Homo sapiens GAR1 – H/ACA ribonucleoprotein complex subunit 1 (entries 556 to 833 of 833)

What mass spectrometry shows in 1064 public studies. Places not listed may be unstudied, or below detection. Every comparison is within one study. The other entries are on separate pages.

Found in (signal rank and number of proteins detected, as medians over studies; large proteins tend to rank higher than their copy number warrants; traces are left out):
  HSMM-C3 cells [#2300 of 4100 (1 study)]
  foreskin fibroblasts [#2200 of 3900 (2 studies, 2000 to 2400)]
  cartilage chondrocytes [#2000 of 3100 (1 study)]
  induced hepatocytes [#2800 of 5900 (1 study)]
  OECM-1 cells [#2900 of 6700 (1 study)]
  kidney tubulointerstitium [#3000 of 6800 (1 study)]
  glioblastoma primary cells [#2000 of 3200 (1 study)]
  Tig120 fibroblasts [#2100 of 3500 (1 study)]
  pleura [#2700 of 5500 (1 study)]
  1BR3-hTERT cells [#3100 of 7400 (1 study)]
  KM12L4a cells [#2700 of 5600 (1 study)]
  MDA-MB-468 cells [#2700 of 5600 (5 studies, 1900 to 4200)]
  HGEK-16 gingival keratinocytes (Homo sapiens with Aggregatibacter aphrophilus) [#2100 of 3300 (1 study)]
  exocrine pancreas parenchyma [#2800 of 5900 (1 study)]
  naive pluripotent stem cells [#2400 of 4300 (1 study)]
  A549 cells (Homo sapiens with Simian adenovirus Y25 with Severe acute respiratory syndrome coronavirus 2) [#2900 of 6400 (1 study)]
  brainstem organoids [#2000 of 3000 (1 study)]
  bone marrow mesenchymal stem cells [#3100 of 7100 (1 study)]
  U251 cells [#3000 of 6600 (2 studies, 2500 to 3600)]
  RPTEC/TERT1 cells [#2200 of 3300 (2 studies, 1700 to 2600)]
  ERα-CALUX cells [#2600 of 4700 (1 study)]
  keratinocytes [#2400 of 4300 (3 studies, 2400 to 2500)]
  renal proximal tubular epithelial cells (Homo sapiens with BK polyomavirus) [#3300 of 7500 (1 study)]
  HFFF-TERT fibroblasts (Homo sapiens with Human betaherpesvirus 5) [#3200 of 7000 (2 studies, 3100 to 3200)]
  bronchial epithelial cells [#2800 of 5500 (1 study)]
  HFFF-TERT fibroblasts [#3100 of 6900 (2 studies, 2700 to 3600)]
  hepatocytes [#2400 of 4100 (5 studies, 2000 to 2700)]
  HFFF-TERT fibroblasts (Homo sapiens with Vaccinia virus) [#3200 of 6900 (2 studies, 2800 to 3500)]
  renal proximal tubular epithelial cells [#3300 of 7500 (1 study)]
  HGEK-16 gingival keratinocytes (Homo sapiens with Aggregatibacter actinomycetemcomitans) [#2200 of 3300 (1 study)]
  GSC456 glioblastoma stem cells [#3200 of 7000 (1 study)]
  teratoma [#2300 of 3400 (1 study)]
  ileum [#2300 of 3500 (1 study)]
  melanoma [#3300 of 7300 (3 studies, 1800 to 3800)]
  KCNR cells [#3700 of 8700 (1 study)]
  HGEK-16 gingival keratinocytes (Homo sapiens with Aggregatibacter aphrophilus with Aggregatibacter actinomycetemcomitans) [#2300 of 3300 (1 study)]
  bronchial epithelial cells (Homo sapiens with Severe acute respiratory syndrome coronavirus 2) [#2900 of 5400 (1 study)]
  cortical organoids [#2700 of 4800 (3 studies, 2000 to 3000)]
  primary hepatocytes [#2900 of 5400 (2 studies, 2500 to 3400)]
  ovarian clear cell carcinoma cells [#3100 of 6100 (1 study)]
  hepatic stellate cells [#3300 of 6400 (1 study)]
  temporal artery [#2700 of 4200 (1 study)]
  NCI-H929 cells [#3800 of 8500 (1 study)]
  Huh7 cells (Homo sapiens with MERS coronavirus) [#3400 of 6900 (1 study)]
  bronchial epithelial cells (Homo sapiens with Severe acute respiratory syndrome-related coronavirus) [#3000 of 5400 (1 study)]
  cerebellum [#2600 of 3900 (1 study)]
  brain [#3000 of 5100 (3 studies, 1000 to 3200)]
  iPSC-derived retinal pigment epithelium [#3700 of 7600 (1 study)]
  endothelial cells [#2800 of 4300 (1 study)]
  ChiPS4 cells [#2600 of 3900 (1 study)]
  differentiated neural progenitor cells [#3300 of 5900 (1 study)]
  urothelial tumoroids [#2600 of 3800 (1 study)]
  MAST109 cells [#4100 of 8700 (1 study)]
  monocyte-derived mature dendritic cells [#2700 of 3900 (1 study)]
  fibroblasts (Homo sapiens with Murine respirovirus) [#3700 of 7300 (1 study)]
  pelvis bone marrow [#3300 of 5500 (1 study)]
  SCC13 cells [#2900 of 4400 (1 study)]
  Flp-In T-REx 293 cells [#4000 of 8300 (1 study)]
  Mast97 cells [#4200 of 8700 (1 study)]
  LM2 cells [#3900 of 7400 (1 study)]
  cancer cell lines [#3800 of 6900 (2 studies, 3000 to 4500)]
  K029A cells [#3700 of 6600 (1 study)]
  MCF7 and T47D cells [#3900 of 7400 (1 study)]
  osteoblasts [#3900 of 7100 (1 study)]
  JJN-3 cells [#4300 of 8400 (1 study)]
  HCCLM3 cells [#3600 of 5800 (1 study)]
  testis [#3500 of 5700 (1 study)]
  THP-1 macrophages (Homo sapiens with Vaccinia virus) [#4000 of 7200 (1 study)]
  liver spheroids [#3700 of 5900 (1 study)]
  cultured breast cell line [#4000 of 6900 (1 study)]
  temporal cortex [#3600 of 5300 (1 study)]
  MRC-5 cells (Homo sapiens with Simian adenovirus Y25 with Severe acute respiratory syndrome coronavirus 2) [#3900 of 5900 (1 study)]
  embryoid bodies [#4300 of 7200 (1 study)]
  myocardium [#3900 of 6000 (1 study)]
  HaCaT cells (Homo sapiens with Human alphaherpesvirus 1) [#3900 of 5800 (1 study)]
  interventricular septum [#3800 of 5400 (1 study)]
  cultured adipocytes [#4100 of 6000 (1 study)]
  metastatic pancreatic ductal adenocarcinoma tumor [#4600 of 7000 (1 study)]
  synovial membrane [#4700 of 7000 (1 study)]

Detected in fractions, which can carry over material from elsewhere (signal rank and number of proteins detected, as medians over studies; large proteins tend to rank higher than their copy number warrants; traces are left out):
  U2OS cells, chromatin [#200 of 4400 (2 studies, 130 to 260)]
  IMR-90 cells, insoluble fraction [#330 of 7300 (1 study)]
  MM.1S cells, cell surface [#230 of 2900 (1 study)]
  naive pluripotent stem cells, chromatin [#320 of 5600 (1 study)]
  HEK293 cells, Sarkosyl-soluble fraction [#260 of 3300 (1 study)]
  HEK293 cells, chromatin [#310 of 4500 (1 study)]
  AMO-1 cells, cell surface [#270 of 3400 (1 study)]
  H1299 cells, nuclear inclusions [#280 of 3300 (1 study)]
  myeloma plasma cells, cell surface [#260 of 2000 (1 study)]
  HEK293F cells, nucleus [#450 of 5100 (1 study)]
  HEK293 cells, exported nanoparticle-condensate complexes [#320 of 2500 (1 study)]
  NGP cells, plasma membrane [#490 of 5500 (1 study)]
  foreskin fibroblasts, nucleus [#450 of 4500 (1 study)]
  HCT116 cells, nucleoli [#210 of 970 (1 study)]
  Huh7 cells, polysomes (Homo sapiens with Dengue virus) [#210 of 880 (1 study)]
  A549 cells, nucleus [#300 of 1500 (1 study)]
  HAP1 cells, nucleus [#380 of 2400 (1 study)]
  U2OS cells, nucleus [#370 of 2300 (2 studies, 230 to 510)]
  Huh7 cells, polysomes (Homo sapiens with Zika virus) [#260 of 960 (1 study)]
  engineered vascular tissue, ECM-enriched extract (guanidine) [#760 of 7800 (1 study)]
  iPSC-derived cardiac fibroblast matrix, decellularized extracellular matrix [#660 of 5700 (1 study)]
  SH-SY5Y cells, cell surface [#430 of 2300 (1 study)]
  MDA-MB-231 cells, nucleus [#620 of 4600 (1 study)]
  Huh7 cells, polysomes (Homo sapiens with Poliovirus) [#290 of 990 (1 study)]
  metastatic melanoma tissue, extracellular vesicles [#750 of 6000 (1 study)]
  HCT116 cells, nucleus [#540 of 3100 (2 studies, 260 to 820)]
  U2OS cells, microtubule-enriched residue [#530 of 2800 (1 study)]
  HEK293 cells, nucleoplasm [#660 of 4000 (1 study)]
  BV-173 cells, cell surface [#630 of 2500 (1 study)]
  RPE1 cells, chromatin [#880 of 4600 (1 study)]
  neuroblastoma xenograft, plasma membrane [#910 of 4500 (1 study)]
  EBV B lymphoblastoid cells, cell surface [#740 of 2700 (1 study)]
  SK-N-BE(2)-C cells, plasma membrane [#1000 of 4900 (1 study)]
  RPMI 8226 cells, cell surface [#860 of 3400 (1 study)]
  RS4;11 cells, cell surface [#760 of 2600 (1 study)]
  fibroblasts, nucleus (Homo sapiens with Murine respirovirus) [#1300 of 6600 (1 study)]
  KBM-7 cells, chromatin [#940 of 3200 (1 study)]
  fibroblasts, nucleus [#1400 of 6600 (1 study)]
  NLF cells, plasma membrane [#1100 of 4300 (1 study)]
  BLaER1 cells, chromatin [#1200 of 4800 (1 study)]
  IMR-5 cells, plasma membrane [#1200 of 4500 (1 study)]
  SH-SY5Y cells, plasma membrane [#1200 of 4600 (1 study)]
  glioblastoma cells, mitochondria-associated membranes [#1700 of 7500 (1 study)]
  IMR-90 cells, soluble fraction [#1700 of 7100 (1 study)]
  HEK293T cells, microsomes [#1600 of 5600 (1 study)]
  engineered vascular tissue, soluble extract [#2100 of 8100 (1 study)]

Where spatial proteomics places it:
  nucleus [U2OS cells, NCI-H1975 cells, NCI-H2009 cells, NCI-H727 cells, liver, HEK293 cells, SGBS adipocytes]
  nucleus, including nucleolus [HCC827 cells, MCF7 cells, NCI-H322 cells, U251 cells]

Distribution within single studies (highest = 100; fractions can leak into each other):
  embryoid bodies 100, embryonic stem cells 78, foreskin fibroblasts 49
  ME-1 cells 100, UT-7 cells 69, RS4;11 cells 65, EOL-1 cells 63, down to Mono-Mac-6 cells 24
  A375 cells 100, RPMI-7951 cells 64, G-361 cells 62, SK-MEL-3 cells 60, down to SH-4 cells 46
  MN-60 cells 100, ALL-PO cells 92, NALL-1 cells 82, MHH-CALL-4 cells 77, down to TALL-104 cells 46
  KYSE-270 cells 100, SU.86.86 cells 60, TT cells 50, COR-L24 cells 40
  2102Ep cells 100, embryonic stem cells 84, foreskin fibroblasts 40
  stromal vascular fraction 100, white adipose tissue 36, adipocytes 19
  HepG2 cells 100, HuH-1 cells 93, Hep3B cells 86, SNU-387 cells 77, down to SNU-182 cells 47
  K562 cells 100, SK-MEL-147 cells 82, Jurkat cells 81, SK-MEL-2 cells 79, down to NCI-H2030 cells 45
  HPAC cells 100, AsPC-1 cells 81, MIA PaCa-2 cells 80, SW1990 cells 64, down to PANC-1 cells 50
  HepG2 cells 100, HuH-1 cells 93, Hep3B cells 86, SNU-387 cells 76, down to SNU-182 cells 47
  OVSAHO cells 100, CaOV3 cells 69, ES-2 cells 65, NIH:OVCAR-3 cells 64, down to SK-OV-3 cells 40
  fractions of neural stem cells: nucleus 100, cytosol 26, whole 24
  fractions of MDA-MB-231 cells: small extracellular vesicles 100, blebbisomes 56, large extracellular vesicles 41, motile vesicles 26

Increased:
  human A549 cells | NS1 G184R vs NS1 G184 virus (dsRNA-binding mutant, F103/M106 background) | 1.5x (n=6)
  primary human brain astrocytes cultured from healthy cortical tissue | SARS-CoV-2 infection vs mock | 1.3x (n=3)
  primary human brain astrocytes cultured from healthy cortical tissue | HIV-1 and SARS-CoV-2 co-infection vs mock | 1.6x (n=3)
  extracellular vesicles isolated from the interstitium of human colon tissue | colon tumour vs non-tumour mucosa | 2.6x (n=10)
  formalin-fixed paraffin-embedded tissue from colorectal cancer patients | primary colorectal cancer tumour vs normal colon tissue | 1.7x (n=16)
  colon tissue of patients with metastatic colorectal cancer | primary colorectal carcinoma vs normal adjacent mucosa | 2.4x (n=4)
  colon tissue from colorectal cancer patients | colorectal cancer tumor vs adjacent normal tissue | 1.7x (n=45)
  human cultured cells | cysteine vs untreated | 1.5x (n=3)
  human neocortex-derived neuroepithelial stem cell cultures | 120 days of differentiation vs undifferentiated stem cells | 1.7x (n=2)
  human FreeStyle 293-F (HEK293) suspension cells | AAV5 triple transfection (72 h) vs mock transfection | 1.6x (n=3)
  human HEK293 cells | MRPS27 knockout vs wild type | 3x (n=4)
  human HEK293 cells | MRPS31 knockout vs wild type | 2.4x (n=4)
  cytosolic fraction of human HEK293 cells | MG132 vs untreated, in wild type | 1.6x (n=3)
  human HEK293 wild-type cells | hypoxia (1% O2, 1 week) vs normoxia (21% O2) | 1.5x (n=3)
  human HMC3 microglial cells | narciclasine (24 h) vs DMSO | 2.2x (n=3)
  human HMC3 microglial cells | Torin2 (24 h) vs DMSO | 1.8x (n=3)
  polysomes isolated from human Huh7 cells | poliovirus (3 h) vs mock | 2.9x (n=3)
  polysomes isolated from human Huh7 cells | poliovirus (4 h) vs mock | 2.6x (n=3)
  proliferative early-passage human IMR90 lung fibroblasts | Inflachromene (5 days) vs untreated | 1.7x (n=3)
  human NGN3-inducible iPSC-derived neurons (NGN3m line) differentiated in culture | day 5 vs day 3 of doxycycline-induced NGN3 differentiation | 1.6x (n=3)
  human K029A melanoma cells | chronic BRAF-inhibitor resistant vs parental, both DMSO-treated | 1.5x (n=3)
  liver tissue from patients with hepatocellular carcinoma | hepatocellular carcinoma tumor vs adjacent non-tumor tissue | 1.9x (n=124)
  formalin-fixed paraffin-embedded liver tissue from patients with hepatocellular carcinoma | lymphocyte-rich hepatocellular carcinoma vs adjacent normal tissue | 2.1x (n=13)
  human MCF7 breast cancer cells | long-term estrogen-deprived (LTED) vs parental, both serum-starved and unstimulated | 1.6x (n=3)
  human MCF7 breast cancer cells | tamoxifen-resistant (TAMR) vs parental, both serum-starved and unstimulated | 1.6x (n=3)
  WHO grade I meningioma tumour tissue from patients | formalin-fixed paraffin-embedded vs fresh frozen preservation | 1.7x (n=8)
  human MIA PaCa-2 pancreatic cancer cells | JPH203 vs untreated | 1.3x (n=3)
  human NCI-H1944 lung adenocarcinoma cells | IFN-γ (48 h) vs no IFN-γ, both with negative control siRNA | 1.3x (n=3)
  human OMM2.5 uveal melanoma cells expressing Cas9 with a doxycycline-inducible CDS2 sgRNA | doxycycline-induced CDS2 knockout vs DMSO vehicle | 1.4x (n=3)
  formalin-fixed paraffin-embedded pancreas tissue from people | acinar cell carcinoma vs normal | 1.6x (n=9)
  formalin-fixed paraffin-embedded pancreas tissue from people | pancreatoblastoma vs normal | 2.2x (n=9)
  pancreatic cells differentiated in vitro from human embryonic stem cell line HUES8 | day 59 duct-like organoids vs day 13 pancreatic progenitors | 1.4x (n=3)
  in vitro differentiated human SGBS adipocytes | 10 µM TBBPA vs DMSO (8 days) | 1.7x (n=4)
  formalin-fixed paraffin-embedded soft tissue sarcoma tumours from patients | synovial sarcoma vs undifferentiated pleomorphic sarcoma | 2.1x (n=8)
  human SW620 colorectal cancer cells | oxaliplatin vs untreated, both with scramble siRNA | 2.1x (n=3)
  human SW620 colorectal cancer cells | oxaliplatin vs untreated, both with OGT knockdown | 2.6x (n=3)
  in vitro stimulated primary human T cells | chronic vs acute stimulation at day 6 | 1.7x (n=3)
  formalin-fixed paraffin-embedded testis biopsies from men with azoospermia | Sertoli cell only syndrome vs obstructive azoospermia with normal spermatogenesis | 1.9x (n=9)
  PMA-differentiated human THP-1 macrophages | MVA infection (12 h) vs mock-infected (12 h) | 1.3x (n=2)
  human WaGa Merkel cell carcinoma cells | TA shRNA knockdown vs no knockdown, both with doxycycline for 9 days | 1.6x (n=3)

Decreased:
  human 22Rv1 prostate cancer cells vs human RWPE-1 benign prostate epithelial cells | 22Rv1 prostate cancer cells vs benign RWPE-1 cells, both in MEM | 1.8x (n=3)
  chromatin fraction of human BLaER1 cells | 24 h after induction vs uninduced, both DMSO vehicle | 1.7x (n=3)
  chronically stimulated human primary CD8+ T cells expanded in culture | TWS119 (7 µmol/L) vs DMSO | 3.2x (n=3)
  human cerebral organoids derived from stem cells | day 70 vs day 0 of differentiation | 1.5x (n=4)
  human cerebral organoids derived from stem cells | day 120 vs day 0 of differentiation | 1.5x (n=4)
  primary chronic lymphocytic leukemia B cells from peripheral blood of patients, cultured ex vivo | 96 h after BCR stimulation vs before stimulation | 1.6x (n=6)
  esophageal epithelial biopsies from adults | eosinophilic esophagitis vs healthy control | 1.6x (n=10)
  human H1688 small cell lung cancer cells stably expressing ZsGreen | ADAM12S overexpression vs ZsGreen control | 2x (n=3)
  CD34-positive hematopoietic stem cells from mobilized peripheral blood of healthy donors, expanded in vitro | 14 days on 2D polystyrene vs day 0 | 1.8x (n=4)
  CD34-positive hematopoietic stem cells from mobilized peripheral blood of healthy donors, expanded in vitro | 14 days on 3D PDMS scaffolds vs day 0 | 1.8x (n=4)
  human induced pluripotent stem cells undergoing hepatogenic differentiation | day 12 of hepatogenic differentiation vs day 0 undifferentiated | 1.8x (n=4)
  NP-40-soluble fraction of human IMR90 lung fibroblasts | replicative senescent vs proliferative | 1.6x (n=4)
  H9 human embryonic stem cells differentiating into induced neurons by NGN2 induction | day 1 vs day 0 of neuronal differentiation | 2x (n=2)
  H9 human embryonic stem cells differentiating into induced neurons by NGN2 induction | day 2 vs day 0 of neuronal differentiation | 2.3x (n=2)
  H9 human embryonic stem cells differentiating into induced neurons by NGN2 induction | day 4 vs day 0 of neuronal differentiation | 1.8x (n=2)
  H9 human embryonic stem cells differentiating into induced neurons by NGN2 induction | day 6 vs day 0 of neuronal differentiation | 1.9x (n=2); this study has 3 more such comparisons
  human iPSC-derived cardiomyocytes | day 60 vs day 5 of maturation, wild type | 2.3x (n=3)
  human iPSC-derived cardiomyocytes | day 60 vs day 5 of maturation, cTnC D65A mutant | 2x (n=3)
  human induced pluripotent stem cells differentiated into keratinocytes in culture | day 17 of differentiation vs day 0 | 1.6x (n=5)
  lysosomes isolated by Lyso-IP from human K562 CRISPRi cells (total lysosomal extract) | ATP6V1E1 knockdown vs non-targeting control | 1.6x (n=3)
  human LUHMES cells differentiated towards neurons in culture | day 15 of differentiation vs day 0, wild type | 2.2x (n=3)
  human MDA-MB-231 breast cancer cells | palbociclib (7 days) vs DMSO, in serum-containing medium | 1.7x (n=2)
  human MDA-MB-231 breast cancer cells | palbociclib (7 days) vs DMSO, serum-free medium for the last 24 h | 1.4x (n=3)
  human MDA-MB-231 breast cancer cells vs human MCF-10A breast epithelial cells | MDA-MB-231 triple-negative breast cancer cells vs non-tumorigenic MCF-10A cells | 1.9x (n=9)
  human MDA-MB-231 triple-negative breast cancer cells | radioresistant vs parental (radiosensitive) | 1.9x (n=3)
  human NCI-H510 small cell lung cancer cells with doxycycline-inducible ONECUT2 | ONECUT2 induction with doxycycline vs uninduced | 1.6x (n=4)
  iPSC-derived neural stem cells from human donors | 3D neurosphere culture vs 2D monolayer culture | 1.3x (n=5)
  3D neural stem cell spheroids derived from human SBAD2 iPSCs by neural induction vs human SBAD2 induced pluripotent stem cells | day 21 neural stem cells vs day 0 iPSCs | 2.9x (n=5)
  human PC3 prostate cancer cells vs human RWPE-1 benign prostate epithelial cells | PC3 prostate cancer cells vs benign RWPE-1 cells, both in MEM | 2x (n=3)
  laser-microdissected cells from formalin-fixed prostate tissue of a patient with signet ring cell carcinoma | signet ring carcinoma cells vs non-cancerous epithelial cells | 1.6x (n=3)
  human ReNcell neural stem cells differentiated into neurons | day 18 vs day 0 of neuronal induction, 2D culture | 1.3x (n=2)
  human ReNcell neural stem cells differentiated into neurons | day 18 vs day 0 of neuronal induction, 3D culture | 1.3x (n=2)
  human RPE1 cells arrested in G1 with palbociclib | palbociclib alone (enlarged) vs palbociclib plus Torin1 for 6 days | 1.8x (n=3)
  human SH-SY5Y neuroblastoma cells | retinoic acid (7 days) vs vehicle | 1.5x (n=3)
  human SH-SY5Y neuroblastoma cells | retinoic acid in 10% FBS for 6 days vs undifferentiated | 1.9x (n=3)
  human SH-SY5Y neuroblastoma cells | retinoic acid then retinoic acid plus TPA in 10% FBS for 6 days vs undifferentiated | 1.6x (n=3)
  human SH-SY5Y neuroblastoma cells | retinoic acid in 3% FBS for 6 days vs undifferentiated | 1.6x (n=3)
  human SH-SY5Y neuroblastoma cells | retinoic acid then retinoic acid plus TPA in 3% FBS for 6 days vs undifferentiated | 1.8x (n=3)
  full-thickness skin biopsies from leg wounds of healthy older adults | 2 days after wounding vs 1 day after wounding | 1.7x (n=14)
  full-thickness skin biopsies from leg wounds of healthy older adults | 7 days after wounding vs 1 day after wounding | 1.7x (n=14)
  human SUM159 breast cancer cells | MZ1-resistant vs parental | 1.6x (n=4)
  tissue-engineered human veins | reconditioning with whole blood vs decellularized | 1.5x (n=15)

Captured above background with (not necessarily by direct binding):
  co-immunoprecipitations from human A549-ACE2 cells | anti-SND1 pull-down vs IgG, uninfected cells | 2.9x (n=2)
  anti-FLAG pull-downs from human AC16 cardiomyocytes | FLAG-PLIN5(Δ461-463) pull-down vs FLAG-β-Gal pull-down | quantified only in PLIN5 Δ461-463 IP (n=3)
  GFP pull-downs from chromatin-enriched fractions of human cells | GFP-ELOF1 pull-down vs GFP alone, untreated | quantified only in ELOF1 (n=4)
  GFP pull-downs from chromatin-enriched fractions of human cells | GFP-ELOF1 pull-down vs GFP alone, after UV | quantified only in ELOF1 UV (n=4)
  Sid-bait resin pull-downs from human cultured cells | Sid bait pull-down vs resin without bait, untreated cells | quantified only in untreated, Sid (n=3)
  neutravidin pull-downs of clicked probe-labeled proteins from human epithelial cancer cells | x-alk-IAA probe with UV vs DMSO vehicle | 3x (n=4)
  neutravidin pull-downs of clicked probe-labeled proteins from human epithelial cancer cells | x-alk-IAA probe with UV vs without UV | 5.7x (n=4)
  streptavidin pull-downs of biotinylated proteins from human HEK293 Flp-In T-REx cells expressing FLAG-TurboID constructs | full-length RNPS1-TurboID vs NLS-TurboID control | quantified only in RNPS1 full-length (n=4)
  streptavidin pull-downs of biotinylated proteins from human HEK293 Flp-In T-REx cells expressing FLAG-TurboID constructs | RNPS1 C-terminal deletion-TurboID vs NLS-TurboID control | quantified only in RNPS1 DelC (n=4)
  anti-FLAG pull-downs from human HEK293 cells stably expressing FLAG-HA-tagged proteins | KAT6A wild-type pull-down vs GFP alone | quantified only in KAT6A wild-type (n=2)
  anti-FLAG pull-downs from human HEK293 cells stably expressing FLAG-HA-tagged proteins | KAT6A WH1 KQ-AA mutant pull-down vs GFP alone | quantified only in KAT6A WH1 mutant (n=3)
  anti-FLAG pull-downs of mitochondria from human HEK293 Flp-In T-REx cells | FLAG-TOM20 pull-down vs control pull-down | 4.4x (n=4)
  pull-downs with recombinant AMP-Rlig1 from lysates of human HEK293 Rlig1-knockout cells vs pull-downs with beads alone from lysates of human HEK293 Rlig1-knockout cells | AMP-Rlig1 pull-down vs bead control, unstressed cells | 5.9x (n=3)
  pull-downs with recombinant AMP-Rlig1 from lysates of human HEK293 Rlig1-knockout cells vs pull-downs with beads alone from lysates of human HEK293 Rlig1-knockout cells | AMP-Rlig1 pull-down vs bead control, menadione-treated cells | 6.4x (n=3)
  pull-downs with recombinant K57A-Rlig1 from lysates of human HEK293 Rlig1-knockout cells vs pull-downs with beads alone from lysates of human HEK293 Rlig1-knockout cells | K57A-Rlig1 pull-down vs bead control, menadione-treated cells | 3.1x (n=3)
  pull-downs from the nuclear fraction of DSP-crosslinked human HEK293-F cells | anti-CCT3 IP vs mock IgG IP, nuclear fraction | quantified only in nucleus CCT3 (n=4)
  anti-GFP co-IPs from human HEK293T cells expressing eGFP-tagged proteins | wild-type eGFP-FUS co-IP vs FLAG-eGFP control co-IP | 4.2x (n=3)
  anti-GFP co-IPs from human HEK293T cells expressing eGFP-tagged proteins | P525L eGFP-FUS co-IP vs FLAG-eGFP control co-IP | 4.7x (n=3)
  Strep-Tactin pull-downs from human HEK293T cell lysate | H1.2 pull-down vs empty beads | quantified only in H1.2 (n=3)
  anti-FLAG pull-downs from human HEK293T cells | 3xFLAG-RRP1B pull-down vs empty FLAG vector, with non-targeting siRNA | quantified only in RRP1B siCTRL (n=3)
  streptavidin pull-downs from human HEK293T cells expressing miniTurbo | G4PID pull-down vs miniTurbo alone | 6.1x (n=3)
  anti-FLAG pull-downs from human HEK293T cells transfected with N-terminal Strep-Flag-tagged constructs | CEP70 CC1-2 fragment pull-down vs RAF1 control pull-down | 6.2x (n=6)
  anti-GFP pull-downs from human iPSC-derived neurons | wild-type FUS-eGFP pull-down vs untargeted control pull-down | quantified only in FUS WT (n=3)
  anti-GFP pull-downs from human iPSC-derived neurons | P525L FUS-eGFP pull-down vs untargeted control pull-down | quantified only in FUS P525L (n=3)
  anti-GFP pull-downs from human K562 cells | GFP-USP7 pull-down vs GFP alone | quantified only in GFP-USP7 (n=3)
  anti-IgG, anti-CXXC1 and anti-SETD1 immunoprecipitations from human multiple myeloma cells | CXXC1 pull-down vs IgG control | 5.9x (n=4)
  anti-EVI1 immunoprecipitates from nuclear lysates of human MUTZ3 cells vs IgG control immunoprecipitates from nuclear lysates of human MUTZ3 cells | EVI1 IP vs IgG IP, in 4x PLDLS cells | 14x (n=3)
  anti-FLAG pull-downs from human RCC4 cells | Flag-VHL pull-down vs control pull-down | 5.6x (n=3)
  anti-FLAG pull-downs from human SW620 colon cancer cells | Flag-Tet2CD pull-down vs empty vector pull-down | 4.2x (n=3, technical repeats)
  BioID proximity-labelled proteins from human T-REx HEK293 cells | NS5 BioID vs negative control | 3.7x (n=4)

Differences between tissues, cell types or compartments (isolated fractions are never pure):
  Homo sapiens | embryonal carcinoma cells vs foreskin fibroblasts | 2.5x higher (n=3)
  Homo sapiens | primary adipocytes vs stromal vascular fraction | 5.1x lower (n=7)
  archival FFPE triple-negative breast cancer tissue, laser-microdissected cellular neighborhoods | immune-enriched vs tumor-enriched cellular neighborhood | 1.9x lower (n=4)
  Homo sapiens CD4+ T cells | nucleus vs cytosol, resting cells | 9.5x higher (n=3)
  cortical brain tissue of healthy adult humans | isolated cerebral vessels vs bulk cortical tissue | 4.5x higher (n=4)
  Homo sapiens cultured cells | nucleus vs cytoplasm in mock-infected cells | 220x higher (n=4)
  Homo sapiens | embryonic stem cells vs foreskin fibroblasts | 2.1x higher (n=3)
  laser-microdissected epithelial cells from human fallopian tube lesions and high-grade serous carcinoma | FOXJ1-positive vs FOXJ1-negative epithelium | 2.1x lower (n=25)
  Homo sapiens | foreskin fibroblasts vs H9 embryonic stem cells | 1.4x lower (n=3)
  Homo sapiens | foreskin fibroblasts vs HS980 embryonic stem cells | 1.6x lower (n=3)
  Homo sapiens foreskin fibroblasts | nuclear vs cytoplasmic fraction, mock-infected | 11x higher (n=3)
  Homo sapiens HEK293F cells | nuclear fraction vs cytoplasmic fraction | 11x higher (n=4)
  human HEK293T cells expressing cleavable epitope-tagged SEC61b | microsomes vs cell lysate | 2.3x higher (n=3)
  Homo sapiens | HUVECs vs iPSCs | 2.2x lower (n=3)
  Homo sapiens | KURAMOCHI vs OVSAHO cells | 2.1x lower (n=6)
  extracellular vesicles from human MDA-MB-231 breast cancer cells | MoVes vs small EVs | 3.4x lower (n=3)
  human neural stem cells | nucleus vs whole cell input | 4x higher (n=4)
  human neural stem cells | nucleus vs cytosol | 3.8x higher (n=4)
  Homo sapiens | hSYN1::dTomato+ neurons vs SOX2::EGFP+ progenitors at day 40 | 2.1x lower (n=3)
  Homo sapiens | stroma vs tumor epithelium | 1.9x lower (n=15)
  Homo sapiens | PC3 vs 22RV1 cells, both vehicle controls in full medium | 2.5x lower (n=2)
  human SW620 colorectal cancer cells | small membrane-bound remnants vs cell lysate | quantified only in SW620 lysate (n=3)
  Homo sapiens | whole adipose tissue vs stromal vascular fraction | 2.7x lower (n=7)

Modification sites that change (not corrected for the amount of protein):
  K94 acetylation (Q9NY12): human HAP1 cells | HDAC3 knockout with catalytically inactive HDAC3 vs wild type | 1.5x higher (n=3)
  Y149 tyrosine phosphorylation (Q9NY12): human DOHH2 B-cell lymphoma cells | CSK inhibitor (120 min) vs DMSO | 1.9x lower (n=3)